## Triticale stigma proteome changes from the bicellular to the tricellular pollen stage [1-215 of 645]

Whole stigmas of triticale, a wheat–rye hybrid cereal, were collected at two developmental stages. The early stage is defined by the adjoining pollen being bicellular, and the late stage by mature tricellular pollen, when the stigma is nearly ready to receive pollen. Proteins were compared between the stages by isobaric-tag labelling, and identifications were made against wheat, barley and related Triticeae sequences.

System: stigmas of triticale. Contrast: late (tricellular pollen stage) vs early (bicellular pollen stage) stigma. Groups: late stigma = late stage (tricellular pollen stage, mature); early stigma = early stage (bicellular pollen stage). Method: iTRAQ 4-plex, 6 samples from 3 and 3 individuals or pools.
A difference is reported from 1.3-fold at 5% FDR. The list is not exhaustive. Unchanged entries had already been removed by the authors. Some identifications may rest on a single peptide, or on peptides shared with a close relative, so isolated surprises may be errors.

Of 647 proteins compared, 305 were higher and 340 lower in “late stigma” than in “early stigma”.

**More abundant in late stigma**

| id | description | matched species | fold change | same direction in | q |
| --- | --- | --- | --- | --- | --- |
| A0A0C4BJT2 | Uncharacterized protein | Triticum aestivum | 5.9× | 6/6 | 1e-07 |
| PIP | Aquaporin | Leymus chinensis | 5× | 6/6 | 1e-07 |
| bd27k | Tri a Bd 27K | Triticum aestivum | 4.3× | 6/6 | 3e-07 |
| W5HQW4 | Uncharacterized protein | Triticum aestivum | 3.9× | 6/6 | 1e-07 |
| LOC123446864 | Fatty acyl-CoA reductase | Hordeum vulgare | 3.9× | 6/6 | 3e-07 |
| W5HCJ5 | Uncharacterized protein | Triticum aestivum | 3.9× | 6/6 | 1e-07 |
| W5BER0 | Uncharacterized protein | Triticum aestivum | 3.9× | 6/6 | 9e-06 |
| TRIUR3_26282 | Uncharacterized protein | Triticum urartu | 3.8× | 6/6 | 2e-07 |
| W5AIS4 | Alpha-galactosidase | Triticum aestivum | 3.8× | 6/6 | 2e-07 |
| TRAES_3BF040500030CFD_c1 | Chromosome 3B, genomic scaffold, cultivar Chinese Spring | Triticum aestivum | 3.8× | 6/6 | 3e-07 |
| F775_26416 | DUF642 domain-containing protein | Aegilops tauschii | 3.7× | 6/6 | 1e-07 |
| W5EDS9 | Uncharacterized protein | Triticum aestivum | 3.7× | 6/6 | 1e-07 |
| W5GKC0 | Uncharacterized protein | Triticum aestivum | 3.7× | 6/6 | 2e-07 |
| F775_52362 | soluble epoxide hydrolase | Aegilops tauschii | 3.6× | 6/6 | 1e-07 |
| TRIUR3_33539 | 2'-deoxymugineic-acid 2'-dioxygenase | Triticum urartu | 3.6× | 6/6 | 2e-07 |
| A0A096UQF3 | Uncharacterized protein | Triticum aestivum | 3.5× | 6/6 | 1e-07 |
| PR4A | Wheatwin-1 | Triticum aestivum | 3.4× | 6/6 | 6e-07 |
| W5FJ16 | Uncharacterized protein | Triticum aestivum | 3.4× | 6/6 | 2e-07 |
| W5DY21 | Uncharacterized protein | Triticum aestivum | 3.2× | 6/6 | 2e-07 |
| TRIUR3_01659 | Pectin acetylesterase | Triticum urartu | 3.2× | 6/6 | 7e-07 |
| W5FM07 | Uncharacterized protein | Triticum aestivum | 3.1× | 6/6 | 2e-06 |
| W5BAS2 | Uncharacterized protein | Triticum aestivum | 3.1× | 6/6 | 2e-07 |
| W5HZY9 | Uncharacterized protein | Triticum aestivum | 3.1× | 6/6 | 8e-07 |
| W5HJG6 | Uncharacterized protein | Triticum aestivum | 3.1× | 6/6 | 3e-07 |
| M0WHP4 | Annexin | Hordeum vulgare | 3× | 6/6 | 2e-06 |
| W5AV50 | Potassium transporter | Triticum aestivum | 3× | 6/6 | 3e-07 |
| TRAES_3BF030100080CFD_c1 | Chromosome 3B, genomic scaffold, cultivar Chinese Spring | Triticum aestivum | 3× | 6/6 | 3e-07 |
| W4ZYB0 | Uncharacterized protein | Triticum aestivum | 3× | 6/6 | 1e-07 |
| F775_31101 | Chitinase 2 | Aegilops tauschii | 3× | 6/6 | 4e-07 |
| TRIUR3_05412 | Pectinesterase inhibitor domain-containing protein | Triticum urartu | 2.9× | 6/6 | 1e-07 |
| tub7 | Beta tubulin 7 | Hordeum vulgare | 2.9× | 6/6 | 1e-07 |
| F775_31729 | Annexin | Aegilops tauschii | 2.9× | 6/6 | 2e-07 |
| A0A096UVK7 | Uncharacterized protein | Triticum aestivum | 2.9× | 6/6 | 2e-07 |
| F775_25955 | GDSL esterase/lipase APG | Aegilops tauschii | 2.9× | 6/6 | 2e-07 |
| TRIUR3_35282 | Putative Pol polyprotein from transposon element Bs1 | Triticum urartu | 2.8× | 6/6 | 6e-07 |
| W5HUW8 | Uncharacterized protein | Triticum aestivum | 2.8× | 6/6 | 1e-07 |
| LTP3 | Probable non-specific lipid-transfer protein 3 | Triticum aestivum | 2.8× | 6/6 | 1e-05 |
| W5FFQ6 | Uncharacterized protein | Triticum aestivum | 2.8× | 6/6 | 7e-07 |
| F2E305 | Endoglucanase | Hordeum vulgare | 2.8× | 6/6 | 1e-06 |
| W5H2C8 | Uncharacterized protein | Triticum aestivum | 2.8× | 6/6 | 2e-07 |
| F775_10741 | Beta-glucosidase 6 | Aegilops tauschii | 2.8× | 6/6 | 2e-07 |
| LOC123413388 | Predicted protein | Hordeum vulgare | 2.7× | 6/6 | 1e-07 |
| TRAES_3BF039300010CFD_c1 | Chromosome 3B, genomic scaffold, cultivar Chinese Spring | Triticum aestivum | 2.7× | 6/6 | 2e-07 |
| W4ZME2 | Pectinesterase | Triticum aestivum | 2.7× | 6/6 | 2e-06 |
| W5ETJ7 | Uncharacterized protein | Triticum aestivum | 2.7× | 6/6 | 9e-06 |
| TRIUR3_16577 | Annexin D7 | Triticum urartu | 2.7× | 6/6 | 6e-07 |
| W5A140 | Uncharacterized protein | Triticum aestivum | 2.7× | 6/6 | 6e-06 |
| TRIUR3_31367 | Blue copper protein | Triticum urartu | 2.7× | 6/6 | 6e-07 |
| M0Z0I1 | Uncharacterized protein | Hordeum vulgare | 2.6× | 6/6 | 6e-07 |
| W5EAP9 | Uncharacterized protein | Triticum aestivum | 2.6× | 6/6 | 9e-07 |
| T1VYS7 | Dehydrin WZY1-2 | Triticum aestivum | 2.6× | 6/6 | 4e-07 |
| TRAES_3BF012600130CFD_c1 | Chromosome 3B, genomic scaffold, cultivar Chinese Spring | Triticum aestivum | 2.6× | 6/6 | 3e-07 |
| Q9AXR9 | 31.7 kDa class I endochitinase-antifreeze protein | Secale cereale | 2.6× | 6/6 | 1e-06 |
| F775_32411 | Calcium-dependent protein kinase SK5 | Aegilops tauschii | 2.6× | 6/6 | 9e-07 |
| A0A096UQF1 | Uncharacterized protein | Triticum aestivum | 2.6× | 6/6 | 2e-07 |
| TRIUR3_20568 | Acyl-[acyl-carrier-protein] desaturase 7, chloroplastic | Triticum urartu | 2.6× | 6/6 | 3e-07 |
| Q9S8J7 | Basic protein 2 | Triticum aestivum | 2.5× | 6/6 | 7e-06 |
| W5E491 | Uncharacterized protein | Triticum aestivum | 2.5× | 6/6 | 3e-07 |
| F775_05903 | Glucose-6-phosphate/phosphate translocator 2, chloroplastic | Aegilops tauschii | 2.5× | 6/6 | 2e-07 |
| GS1a | Glutamine synthetase | Hordeum vulgare | 2.5× | 6/6 | 4e-07 |
| LOC543143 | Expansin EXPB2 | Triticum aestivum | 2.5× | 6/6 | 1e-07 |
| TRAES_3BF090100010CFD_c1 | Chromosome 3B, genomic scaffold, cultivar Chinese Spring | Triticum aestivum | 2.5× | 6/6 | 1e-07 |
| TRIUR3_07109 | EF-hand domain-containing protein | Triticum urartu | 2.5× | 5/6 | 0.002 |
| LOC123440599 | Predicted protein | Hordeum vulgare | 2.4× | 6/6 | 1e-07 |
| TRIUR3_33888 | Gamma-glutamyltranspeptidase 1 | Triticum urartu | 2.4× | 6/6 | 2e-07 |
| LOC123407113 | Predicted protein | Hordeum vulgare | 2.4× | 6/6 | 8e-07 |
| W5F8L2 | Uncharacterized protein | Triticum aestivum | 2.4× | 6/6 | 1e-07 |
| T1N5I6 | Uncharacterized protein | Triticum urartu | 2.4× | 6/6 | 4e-07 |
| W5EE17 | Uncharacterized protein | Triticum aestivum | 2.4× | 6/6 | 4e-07 |
| F775_17896 | Tyrosine/DOPA decarboxylase 2 | Aegilops tauschii | 2.4× | 6/6 | 1e-07 |
| LOC123158891 | Monodehydroasorbate reductase | Triticum aestivum | 2.4× | 6/6 | 2e-07 |
| F775_29026 | Bifunctional inhibitor/plant lipid transfer protein/seed storage helical domain-containing protein | Aegilops tauschii | 2.4× | 6/6 | 0.0002 |
| LOC123411877 | Predicted protein | Hordeum vulgare | 2.4× | 6/6 | 6e-07 |
| M0YCE2 | Uncharacterized protein | Hordeum vulgare | 2.4× | 6/6 | 1e-06 |
| M0V6V6 | Uncharacterized protein | Hordeum vulgare | 2.4× | 6/6 | 2e-06 |
| TRIUR3_35129 | Uncharacterized protein | Triticum urartu | 2.4× | 6/6 | 5e-07 |
| TRAES_3BF114000090CFD_c1 | Chromosome 3B, genomic scaffold, cultivar Chinese Spring | Triticum aestivum | 2.4× | 6/6 | 1e-06 |
| W5EDV0 | Uncharacterized protein | Triticum aestivum | 2.3× | 6/6 | 1e-07 |
| Wcor410c | Cold acclimation protein WCOR410c | Triticum aestivum | 2.3× | 6/6 | 1e-05 |
| W5BGC2 | Uncharacterized protein | Triticum aestivum | 2.3× | 6/6 | 2e-07 |
| CKX2 | Cytokinin oxidase 2 | Triticum aestivum | 2.3× | 6/6 | 2e-07 |
| TrcC-7 | Cysteine proteinase inhibitor | Secale cereale | 2.3× | 6/6 | 4e-07 |
| W4ZWP5 | Peroxidase | Triticum aestivum | 2.2× | 6/6 | 7e-07 |
| W5GWY5 | Uncharacterized protein | Triticum aestivum | 2.2× | 6/6 | 0.002 |
| HIR2 | Hypersensitive induced reaction protein 2 | Triticum aestivum | 2.2× | 6/6 | 7e-07 |
| W5DN31 | Uncharacterized protein | Triticum aestivum | 2.2× | 6/6 | 3e-07 |
| F2CZS1 | Peroxidase | Hordeum vulgare | 2.2× | 6/6 | 1e-07 |
| Q6T484 | Class I chitinase | Triticum aestivum | 2.2× | 6/6 | 1e-05 |
| GSe-A4 | Glutamine synthetase | Triticum turgidum | 2.2× | 6/6 | 2e-06 |
| W5BKZ2 | Uncharacterized protein | Triticum aestivum | 2.2× | 6/6 | 2e-07 |
| LOC123409808 | Predicted protein | Hordeum vulgare | 2.2× | 6/6 | 4e-07 |
| TRIUR3_15964 | Putative aldehyde oxidase-like protein | Triticum urartu | 2.2× | 6/6 | 2e-05 |
| W5G073 | Uncharacterized protein | Triticum aestivum | 2.2× | 6/6 | 1e-07 |
| F775_21561 | 21 kDa protein | Aegilops tauschii | 2.2× | 6/6 | 2e-07 |
| W5DX10 | Uncharacterized protein | Triticum aestivum | 2.1× | 6/6 | 1e-07 |
| F775_52531 | RRM domain-containing protein | Aegilops tauschii | 2.1× | 6/6 | 1e-07 |
| F2CWA8 | L-ascorbate oxidase | Hordeum vulgare | 2.1× | 6/6 | 2e-07 |
| M0XRX1 | Uncharacterized protein | Hordeum vulgare | 2.1× | 6/6 | 2e-07 |
| F2CTB0 | Predicted protein | Hordeum vulgare | 2.1× | 6/6 | 2e-07 |
| F775_19564 | Nitrate/chlorate transporter | Aegilops tauschii | 2.1× | 6/6 | 7e-07 |
| TRIUR3_27791 | Tyrosine decarboxylase 2 | Triticum urartu | 2.1× | 6/6 | 1e-07 |
| W5HW06 | Uncharacterized protein | Triticum aestivum | 2.1× | 6/6 | 3e-07 |
| TRAES_3BF111700150CFD_c1 | Chromosome 3B, genomic scaffold, cultivar Chinese Spring | Triticum aestivum | 2.1× | 6/6 | 3e-07 |
| TRIUR3_10452 | UDP-glycosyltransferase 85A2 | Triticum urartu | 2.1× | 6/6 | 2e-07 |
| T1LRJ7 | Uncharacterized protein | Triticum urartu | 2.1× | 6/6 | 1e-07 |
| W5E3C1 | Uncharacterized protein | Triticum aestivum | 2.1× | 6/6 | 0.0001 |
| TRIUR3_24514 | Putative glutathione S-transferase GSTU6 | Triticum urartu | 2.1× | 6/6 | 6e-07 |
| W5GC44 | Uncharacterized protein | Triticum aestivum | 2.1× | 6/6 | 5e-07 |

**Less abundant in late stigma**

| gene or accession | description | organism | fold change | same direction in | q |
| --- | --- | --- | --- | --- | --- |
| W5F9U7 | Uncharacterized protein | Triticum aestivum | 5.6× | 6/6 | 1e-07 |
| TRIUR3_34285 | Protein PROLIFERA | Triticum urartu | 4.8× | 6/6 | 1e-07 |
| W5AAF9 | DNA helicase | Triticum aestivum | 4× | 6/6 | 1e-07 |
| F775_16507 | 3-ketoacyl-CoA synthase 11 | Aegilops tauschii | 3.8× | 6/6 | 1e-07 |
| W5GLH1 | Uncharacterized protein | Triticum aestivum | 3.7× | 6/6 | 1e-07 |
| W5G922 | Cytosine-specific methyltransferase | Triticum aestivum | 3.7× | 6/6 | 3e-06 |
| LOC123444757 | DNA helicase | Hordeum vulgare | 3.5× | 6/6 | 8e-07 |
| TRAES_3BF094200010CFD_c1 | Chromosome 3B, genomic scaffold, cultivar Chinese Spring | Triticum aestivum | 3.5× | 6/6 | 1e-07 |
| F775_28713 | Cytochrome P450 86A2 | Aegilops tauschii | 3.3× | 6/6 | 1e-07 |
| LOC123427628 | cinnamyl-alcohol dehydrogenase | Hordeum vulgare | 3.2× | 6/6 | 1e-07 |
| F2EGY9 | Predicted protein | Hordeum vulgare | 3× | 6/6 | 2e-07 |
| W5B525 | Uncharacterized protein | Triticum aestivum | 2.8× | 6/6 | 3e-06 |
| TRIUR3_29474 | Putative DNA primase large subunit | Triticum urartu | 2.7× | 6/6 | 2e-07 |
| LOC123438304 | Proline dehydrogenase | Hordeum vulgare | 2.7× | 6/6 | 2e-07 |
| TAA_ctg0464b.00310.1 | DNA polymerase | Triticum aestivum | 2.7× | 6/6 | 1e-07 |
| W5AC20 | Uncharacterized protein | Triticum aestivum | 2.7× | 6/6 | 3e-06 |
| W4ZT36 | DNA helicase | Triticum aestivum | 2.7× | 6/6 | 1e-07 |
| F775_29068 | DNA helicase | Aegilops tauschii | 2.6× | 6/6 | 5e-07 |
| F2EAH6 | Predicted protein | Hordeum vulgare | 2.6× | 6/6 | 0.0002 |
| W5E9D1 | Uncharacterized protein | Triticum aestivum | 2.6× | 6/6 | 2e-07 |
| W5CHS3 | Uncharacterized protein | Triticum aestivum | 2.6× | 6/6 | 5e-06 |
| LOC123404275 | 3-ketoacyl-CoA synthase | Hordeum vulgare | 2.6× | 6/6 | 1e-07 |
| LOC123190009 | H15 domain-containing protein | Triticum aestivum | 2.5× | 6/6 | 3e-07 |
| F2DIT7 | Predicted protein | Hordeum vulgare | 2.4× | 6/6 | 3e-07 |
| W5FET6 | Uncharacterized protein | Triticum aestivum | 2.4× | 6/6 | 1e-06 |
| W5CGT9 | Uncharacterized protein | Triticum aestivum | 2.4× | 6/6 | 1e-07 |
| F775_07601 | Aspartic proteinase nepenthesin-1 | Aegilops tauschii | 2.4× | 6/6 | 1e-07 |
| F775_27092 | Nucleolin | Aegilops tauschii | 2.4× | 6/6 | 1e-06 |
| F775_31768 | Glutathione S-transferase | Aegilops tauschii | 2.4× | 6/6 | 1e-07 |
| F2CVT2 | Predicted protein | Hordeum vulgare | 2.4× | 6/6 | 1e-07 |
| TRIUR3_26608 | Histone chaperone ASF1B | Triticum urartu | 2.4× | 6/6 | 2e-07 |
| M0XJD9 | Uncharacterized protein | Hordeum vulgare | 2.3× | 6/6 | 1e-07 |
| W5AYK1 | Xyloglucan endotransglucosylase/hydrolase | Triticum aestivum | 2.3× | 6/6 | 6e-07 |
| F775_09182 | Uncharacterized protein | Aegilops tauschii | 2.3× | 6/6 | 2e-07 |
| F775_18590 | Cytokinin-N-glucosyltransferase 1 | Aegilops tauschii | 2.3× | 6/6 | 1e-07 |
| W5AW75 | Uncharacterized protein | Triticum aestivum | 2.3× | 6/6 | 2e-07 |
| TRIUR3_30808 | Mannan endo-1,4-beta-mannosidase 2 | Triticum urartu | 2.3× | 6/6 | 1e-07 |
| TRIUR3_07516 | Protein WAX2 | Triticum urartu | 2.3× | 6/6 | 7e-07 |
| W5F609 | Uncharacterized protein | Triticum aestivum | 2.2× | 6/6 | 2e-05 |
| W5H4W0 | Uncharacterized protein | Triticum aestivum | 2.2× | 6/6 | 1e-07 |
| F2DBT1 | Predicted protein | Hordeum vulgare | 2.2× | 6/6 | 2e-07 |
| W5FPH4 | Uncharacterized protein | Triticum aestivum | 2.2× | 6/6 | 2e-07 |
| W5E5G5 | Uncharacterized protein | Triticum aestivum | 2.2× | 6/6 | 2e-07 |
| W5GZS3 | Uncharacterized protein | Triticum aestivum | 2.2× | 6/6 | 7e-07 |
| LTR | Low temperature-responsive RNA-binding protein | Triticum aestivum | 2.2× | 6/6 | 2e-07 |
| A0A096UMZ0 | Uncharacterized protein | Triticum aestivum | 2.1× | 6/6 | 3e-06 |
| W5BE51 | Uncharacterized protein | Triticum aestivum | 2.1× | 6/6 | 3e-07 |
| W5EC86 | DNA polymerase | Triticum aestivum | 2.1× | 6/6 | 1e-07 |
| W5H5N5 | Auxin response factor | Triticum aestivum | 2.1× | 6/6 | 4e-07 |
| W5DRX0 | Uncharacterized protein | Triticum aestivum | 2.1× | 6/6 | 4e-07 |
| F775_31648 | Uncharacterized protein | Aegilops tauschii | 2.1× | 6/6 | 4e-07 |
| F775_17997 | Acyl-(Acyl-carrier-protein) desaturase, chloroplastic | Aegilops tauschii | 2.1× | 6/6 | 1e-07 |
| M0Z870 | DNA ligase | Hordeum vulgare | 2.1× | 6/6 | 2e-07 |
| LOC123403760 | Predicted protein | Hordeum vulgare | 2.1× | 6/6 | 2e-07 |
| W5F6Q1 | Uncharacterized protein | Triticum aestivum | 2.1× | 6/6 | 1e-07 |
| CENH3 | Centromeric histone 3 | Triticum aestivum | 2.1× | 6/6 | 1e-07 |
| W5F7M1 | Uncharacterized protein | Triticum aestivum | 2.1× | 6/6 | 3e-07 |
| W5F7L5 | Uncharacterized protein | Triticum aestivum | 2× | 6/6 | 3e-07 |
| LOC123412436 | Predicted protein | Hordeum vulgare | 2× | 6/6 | 1e-07 |
| A0A096USK9 | Uncharacterized protein | Triticum aestivum | 2× | 6/6 | 1e-07 |
| F2DSW5 | Predicted protein | Hordeum vulgare | 2× | 6/6 | 2e-06 |
| W5E6T1 | Uncharacterized protein | Triticum aestivum | 2× | 6/6 | 1e-07 |
| F775_28842 | rRNA 2'-O-methyltransferase fibrillarin 2 | Aegilops tauschii | 2× | 6/6 | 3e-07 |
| W5ASB1 | Uncharacterized protein | Triticum aestivum | 2× | 6/6 | 0.0005 |
| F775_03750 | Protein OSB2, chloroplastic | Aegilops tauschii | 2× | 6/6 | 2e-07 |
| LOC123398101 | Predicted protein | Hordeum vulgare | 2× | 6/6 | 1e-06 |
| TRIUR3_26985 | Multiple C2 and transmembrane domain-containing protein 1 | Triticum urartu | 2× | 6/6 | 1e-07 |
| WM10A | MIKC-type MADS-box transcription factor WM10A | Triticum aestivum | 2× | 6/6 | 2e-07 |
| W5APN3 | Uncharacterized protein | Triticum aestivum | 2× | 6/6 | 8e-07 |
| F775_27348 | rRNA 2'-O-methyltransferase fibrillarin 1 | Aegilops tauschii | 2× | 6/6 | 1e-07 |
| W5EPV5 | Uncharacterized protein | Triticum aestivum | 1.9× | 6/6 | 8e-06 |
| M0WJV7 | Uncharacterized protein | Hordeum vulgare | 1.9× | 6/6 | 2e-07 |
| W5DZM2 | Uncharacterized protein | Triticum aestivum | 1.9× | 6/6 | 3e-07 |
| W5GRL7 | Uncharacterized protein | Triticum aestivum | 1.9× | 6/6 | 1e-07 |
| LOC123449855 | Predicted protein | Hordeum vulgare | 1.9× | 6/6 | 3e-07 |
| T1LY61 | Uncharacterized protein | Triticum urartu | 1.9× | 6/6 | 7e-07 |
| F2E351 | Predicted protein | Hordeum vulgare | 1.9× | 6/6 | 1e-07 |
| F775_32558 | Asparagine synthetase (Glutamine-hydrolyzing) | Aegilops tauschii | 1.9× | 6/6 | 7e-07 |
| W5ABE8 | Uncharacterized protein | Triticum aestivum | 1.9× | 6/6 | 2e-07 |
| W5A850 | Uncharacterized protein | Triticum aestivum | 1.9× | 6/6 | 1e-07 |
| W5A6P2 | Uncharacterized protein | Triticum aestivum | 1.9× | 6/6 | 2e-07 |
| TRIUR3_20861 | 3-ketoacyl-CoA synthase 12 | Triticum urartu | 1.9× | 6/6 | 2e-07 |
| W5BBE8 | Uncharacterized protein | Triticum aestivum | 1.9× | 6/6 | 2e-07 |
| W5BNR6 | Uncharacterized protein | Triticum aestivum | 1.9× | 6/6 | 2e-07 |
| TRIUR3_18947 | KOW domain-containing protein | Triticum urartu | 1.9× | 6/6 | 5e-07 |
| M0YXK1 | Uncharacterized protein | Hordeum vulgare | 1.9× | 6/6 | 2e-07 |
| W5BLE0 | Uncharacterized protein | Triticum aestivum | 1.8× | 6/6 | 6e-05 |
| W5BL29 | Uncharacterized protein | Triticum aestivum | 1.8× | 6/6 | 4e-06 |
| W5GJ55 | Uncharacterized protein | Triticum aestivum | 1.8× | 6/6 | 1e-07 |
| TaGRP2 | Glycine-rich RNA-binding protein | Triticum aestivum | 1.8× | 6/6 | 3e-05 |
| F775_30603 | Chaperone protein dnaJ 6 | Aegilops tauschii | 1.8× | 6/6 | 1e-06 |
| F2DTR7 | E3 ubiquitin-protein ligase | Hordeum vulgare | 1.8× | 6/6 | 2e-07 |
| F775_15500 | Protein WAX2 | Aegilops tauschii | 1.8× | 6/6 | 2e-07 |
| F2DNL8 | DNA polymerase epsilon catalytic subunit | Hordeum vulgare | 1.8× | 6/6 | 2e-07 |
| A0A096UMM2 | Uncharacterized protein | Triticum aestivum | 1.8× | 6/6 | 2e-07 |
| W4ZZC5 | Uncharacterized protein | Triticum aestivum | 1.8× | 6/6 | 2e-07 |
| TRIUR3_17587 | Uncharacterized protein | Triticum urartu | 1.8× | 6/6 | 4e-06 |
| W5EXP1 | Uncharacterized protein | Triticum aestivum | 1.8× | 6/6 | 2e-07 |
| W4ZN64 | CTP synthase | Triticum aestivum | 1.8× | 6/6 | 2e-07 |
| W5APL4 | Uncharacterized protein | Triticum aestivum | 1.8× | 6/6 | 5e-07 |
| W5F4D3 | Uncharacterized protein | Triticum aestivum | 1.8× | 6/6 | 7e-07 |
| TRAES_3BF152900030CFD_c1 | Chromosome 3B, genomic scaffold, cultivar Chinese Spring | Triticum aestivum | 1.8× | 6/6 | 5e-07 |
| W5FJF8 | Uncharacterized protein | Triticum aestivum | 1.8× | 6/6 | 2e-07 |
| W5GAQ1 | Uncharacterized protein | Triticum aestivum | 1.8× | 6/6 | 2e-06 |
| M0WVC5 | Uncharacterized protein | Hordeum vulgare | 1.8× | 6/6 | 2e-07 |
| W5BLK7 | Protein argonaute | Triticum aestivum | 1.8× | 6/6 | 1e-07 |
| W5E761 | Uncharacterized protein | Triticum aestivum | 1.8× | 6/6 | 2e-07 |

Proteins for DNA replication and chromatin are lower at the late stage, including several DNA helicases, the MCM protein PROLIFERA, a DNA primase subunit, a DNA polymerase, a cytosine methyltransferase, nucleolin and histones. This fits cell division in the stigma winding down as it matures. Defence-related proteins such as wheatwin-1 and a chitinase, together with an aquaporin and cell-wall enzymes, are higher at the late stage, in line with a stigma being readied for pollen contact; only proteins already judged to differ between stages are listed, and each biological sample was measured in technical duplicate.